Title: Dipeptidyl peptidase 4 (DPP4) in Sus scrofa

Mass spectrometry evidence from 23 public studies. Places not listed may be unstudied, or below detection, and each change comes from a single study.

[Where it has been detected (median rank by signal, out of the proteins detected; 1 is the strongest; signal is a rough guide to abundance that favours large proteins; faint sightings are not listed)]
- kidney — #56 of 3300 (1 study)
- ileal contents — #35 of 270 (1 study)
- lung — #160 of 4600 (1 study)
- longissimus dorsi muscle — #320 of 5100 (1 study)
- jejunum — #310 of 3500 (1 study)
- lung upper lobe — #580 of 2900 (1 study)
- lung lower lobe — #620 of 3200 (1 study)
- blood plasma — #380 of 1000 (1 study)
- sperm — #500 of 1800 (1 study)
- lung — #910 of 4200 (2 studies, 710 to 1100)
- liver — #920 of 3700 (2 studies, 800 to 1000)
- endometrium — #1600 of 5100 (1 study)
- sperm — #1000 of 1700 (1 study)
- liver — #960 of 1500 (1 study)
- ileum — #1700 of 3300 (1 study)
- cecum — #1900 of 3500 (1 study)
- pancreas — #2600 of 6900 (1 study)
- pancreatic ductal organoids — #5300 of 8300 (1 study)

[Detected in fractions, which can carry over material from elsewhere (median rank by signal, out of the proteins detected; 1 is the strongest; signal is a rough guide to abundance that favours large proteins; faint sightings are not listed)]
- seminal plasma, extracellular vesicles — #94 of 1500 (4 studies, 18 to 250)
- blood plasma, depleted of abundant proteins — #330 of 1100 (1 study)

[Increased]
- 360 days vs 60 days of age, in backfat of Ningxiang barrow pigs: 1.7x (n=3)

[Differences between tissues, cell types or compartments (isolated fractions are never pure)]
- jejunum vs proximal colon, in gastrointestinal mucus of adult pig: 1.5x higher (n=3)